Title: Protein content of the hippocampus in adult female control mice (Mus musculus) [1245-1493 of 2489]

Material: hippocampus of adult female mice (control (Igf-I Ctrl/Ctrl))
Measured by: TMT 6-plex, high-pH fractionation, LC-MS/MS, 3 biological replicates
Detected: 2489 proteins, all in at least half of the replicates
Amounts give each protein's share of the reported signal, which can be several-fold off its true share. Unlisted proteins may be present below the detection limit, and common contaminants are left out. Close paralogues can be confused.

gene name,share (ppm),found in
Uqcr10,78,3/3
Rps20,77,3/3
Gga1,77,3/3
Frrs1l,77,3/3
Ndufa11,77,3/3
Rangap1,77,3/3
Sec23a,77,3/3
Cryl1,76,3/3
Vps4a/Vps4b,76,3/3
Gart,76,3/3
Cyfip1,76,3/3
Ckap5,76,3/3
Dlg1,76,3/3
Ndrg1,75,3/3
Dync2h1,75,3/3
Ndufv3,75,2/3
Cyp2d22,75,3/3
Brsk2,75,3/3
Ctsb,75,3/3
Hnrnpll,75,3/3
Hint3,75,3/3
Cstb,74,3/3
Rpl10/Rpl10l,74,3/3
Mpp2,74,3/3
Hexb,74,3/3
Kalrn,74,3/3
Lamc1,74,3/3
Ube2v2,74,3/3
Camkk1,74,3/3
Ndufs5,73,3/3
Maob,73,3/3
Magi2,72,3/3
Snx1,72,3/3
Shank1,72,3/3
Ppp1r2,72,3/3
Sri,72,3/3
Plpp3,72,3/3
Atp5mf,72,3/3
Rps13,71,3/3
Pank3/Pank2,71,3/3
Gyg1,71,3/3
Homer3,71,3/3
Rpl27a,71,3/3
Pdcd6,71,3/3
Armc1,71,3/3
Ppp1r9a,71,3/3
Plcxd3,71,3/3
Rab3gap1,71,3/3
Coro7,71,3/3
Itsn1,71,3/3
Gng7,71,3/3
Tpd52l2,70,3/3
Ncoa1,70,3/3
Sh3gl3,70,3/3
Tollip,70,3/3
Echdc1,70,3/3
Mapk8ip3,70,2/3
Padi2,70,3/3
Cox7a2,70,3/3
Cops3,69,3/3
Thoc2,69,3/3
Dgkb,69,3/3
Nono,68,3/3
Pccb,68,3/3
Snph,68,3/3
Amer2,68,3/3
Fbl,68,3/3
Ube2k,68,3/3
Ppm1f,68,3/3
Psmd3,68,3/3
Dst,68,3/3
Csnk2a1,68,3/3
Adss2,68,3/3
Serbp1,67,3/3
Irgq,67,3/3
Sgsm1,67,3/3
Mpp3,67,3/3
Arl8a/Arl8b,67,3/3
Rpl29,67,3/3
Tbca,67,3/3
Mccc2,67,3/3
Ephx2,67,3/3
Ndufc2,67,3/3
Vps25,67,3/3
Marcksl1,66,3/3
Tsr2,66,3/3
Cdc42bpb,66,3/3
Mob4,66,3/3
Dpp10,66,3/3
Rpl6,66,3/3
Eif3h,66,3/3
Nlgn3,65,3/3
Trio,65,3/3
Nectin1,65,3/3
Gaa,65,3/3
Pcyt2,65,3/3
Vps13c,65,3/3
Clcn5/Clcn4/Clcn3,65,3/3
Numbl,65,3/3
Shroom2,65,3/3
Denr,64,3/3
Snrpg,64,3/3
Ndufb9,64,3/3
Tagln2,64,3/3
Rap1gap2,64,3/3
Trappc4,64,3/3
Rps6,64,3/3
Lancl2,64,3/3
Rbbp9,64,3/3
Kcnd2/Kcnd3/Kcnd1,64,3/3
Dtd1,64,3/3
Sms,64,3/3
Kcnma1,64,3/3
Ttc7b,63,3/3
Acad9,63,3/3
Cadm1,63,3/3
Get4,63,3/3
Ppp1r1b,63,3/3
Htt,63,3/3
Enah,63,3/3
Sacm1l,63,3/3
Cd200,63,3/3
Acadsb,63,3/3
Cacna2d3,63,3/3
Gabrb2/Gabrb1,63,3/3
Ruvbl2,62,3/3
Rps17,62,3/3
Pafah1b3,62,3/3
Pacsin2,62,3/3
Anln,62,3/3
Mtx1,62,3/3
Prxl2a,61,3/3
Snx4,61,3/3
Rpl8,61,3/3
Vps53,61,3/3
Eif3e,61,3/3
Dhrs4,61,3/3
Elavl4,61,3/3
Gmpr,61,3/3
Prmt1,61,3/3
Pfdn5,61,3/3
Elfn2,61,3/3
Cops4,61,3/3
Prmt5,60,3/3
Suclg2,60,3/3
Endod1,60,3/3
Tecpr1,60,3/3
Rps24,60,3/3
Chordc1,60,3/3
Trim3,60,3/3
Rpl27,59,3/3
Ndufb8,59,3/3
Clybl,59,3/3
Hexa,59,3/3
Rgs17,59,3/3
Sez6l2,59,3/3
Ubqln2,59,3/3
Isoc2a,59,3/3
Clpp,59,3/3
Tpd52,59,3/3
Wasf3,58,3/3
Timm44,58,3/3
Micos13,58,3/3
Naca,58,3/3
H1-4/H1-3,58,3/3
Tspan7,58,3/3
Rpl22,58,3/3
Mcat,58,3/3
Tcof1,58,3/3
Asah1,58,3/3
Ppp1cc,58,3/3
Gucy1a2,58,3/3
Sort1,57,3/3
Mtor,57,3/3
Ndufb6,57,3/3
Fbxo21,57,3/3
Agl,57,3/3
Arhgef2,57,3/3
Dock4,57,3/3
Hip1r,57,3/3
Sec23ip,57,3/3
Ppp2r5d,57,3/3
Lypla1,57,3/3
Ksr1,57,3/3
Huwe1,57,3/3
Bcas3,56,3/3
Gclc,56,3/3
Ranbp3,56,3/3
Myadm,56,3/3
Gucy1b1,56,3/3
Acad8,56,3/3
Mff,56,3/3
Vps51,56,3/3
Lrrc57,56,3/3
Upf1,55,3/3
Kcna2,55,3/3
Ppm1h,55,3/3
Eif4g3,55,3/3
Grm3,55,3/3
Mpp1,55,3/3
Crocc,55,3/3
Iqsec2,55,3/3
Gng12,55,3/3
Nae1,55,3/3
Gak,54,3/3
Ddx17,54,3/3
Pld3,54,3/3
Mal2,54,3/3
Ube2d2,54,3/3
Eprs1,54,3/3
Homer2,54,3/3
Mark3,54,3/3
Rere,54,3/3
Mtcl3,54,3/3
Cck,54,3/3
Gstz1,53,3/3
Gng13,53,3/3
Fgf1,53,3/3
Cbx3,53,3/3
Actr10,53,3/3
Tpm4,53,3/3
Sipa1l1,53,3/3
Cpne4,53,3/3
Ilf3,53,3/3
Nceh1,52,3/3
Naa35,52,3/3
Skt,52,3/3
Atat1,52,3/3
Enoph1,52,3/3
Psmd6,52,3/3
Vps45,52,3/3
Bola2,52,3/3
Myo1d,52,3/3
Rab11fip2,52,3/3
Eipr1,52,3/3
Acat2,52,3/3
Dnpep,52,3/3
Nnt,52,3/3
Csnk2a2,52,3/3
Psmd7,51,3/3
Ahcyl2,51,3/3
Map1s,51,3/3
Tars1,51,3/3
Stxbp5,51,3/3
Cttnbp2,51,3/3
Slc25a18,51,3/3
Nckipsd,51,3/3
Ndufb7,51,3/3
Ampd2,51,3/3